Title: Labeo rohita Sorcin-like isoform X1 (ROHU_015517)

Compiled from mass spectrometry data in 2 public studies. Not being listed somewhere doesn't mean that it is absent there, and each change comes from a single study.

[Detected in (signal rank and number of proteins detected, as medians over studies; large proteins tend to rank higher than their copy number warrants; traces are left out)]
- kidney  no. 220 of 820 (1 study)
- kidney (Labeo rohita with Edwardsiella tarda)  no. 270 of 660 (1 study)
- intestine  no. 560 of 2000 (1 study)